== Rattus norvegicus Lemd2 (LEM domain containing 2) ==

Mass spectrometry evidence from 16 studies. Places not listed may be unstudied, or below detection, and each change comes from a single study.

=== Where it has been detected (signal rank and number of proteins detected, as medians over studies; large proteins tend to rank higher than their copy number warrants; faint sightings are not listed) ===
- R28 cells	no. 1300 of 4200 (1 study)
- INS-1E cells	no. 2200 of 10000 (1 study)
- biotube graft	no. 910 of 1600 (1 study)
- heart left ventricle	no. 1700 of 3900 (1 study)
- heart	no. 2800 of 5500 (2 studies, 2700 to 2900)
- cultured neuronal cells	no. 3200 of 6300 (1 study)
- cortical neurons	no. 3200 of 4700 (1 study)
- INS-1 cells	no. 3300 of 5000 (1 study)
- frontal cortex	no. 3900 of 6700 (1 study)
- neurointermediate lobe of pituitary	no. 4600 of 7800 (1 study)
- primitive heart tube	no. 4400 of 7100 (1 study)
- heart primordium	no. 4800 of 7200 (1 study)
- hippocampus	no. 5600 of 8500 (2 studies, 5500 to 5700)

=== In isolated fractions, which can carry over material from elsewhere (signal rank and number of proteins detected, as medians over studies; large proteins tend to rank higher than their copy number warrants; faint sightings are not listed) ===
- INS-1E cells, nucleus	no. 610 of 9300 (1 study)
- INS-1E cells, membranes	no. 1700 of 9300 (1 study)
- L6 myoblasts, membranes	no. 1500 of 6200 (1 study)

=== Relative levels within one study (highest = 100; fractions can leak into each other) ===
- fractions of INS-1E cells: nucleus 100, membranes 18, whole 13

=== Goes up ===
- 7-day myotubes vs undifferentiated myoblasts — membrane-enriched fraction of rat L6 myoblast cell line differentiated into myotubes — 1.7-fold (n=3)

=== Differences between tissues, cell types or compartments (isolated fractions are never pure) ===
- nucleus vs total lysate — Rattus norvegicus INS-1E cells — 7.2-fold higher (n=3)

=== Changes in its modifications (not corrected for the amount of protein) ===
- S306 phosphorylation (Q4KM57): hyperosmotic stress vs untreated — differentiated rat L6 myotubes — 1.7-fold lower (n=3)
- S309 phosphorylation (Q4KM57): hyperosmotic stress vs untreated — differentiated rat L6 myotubes — 1.5-fold higher (n=3)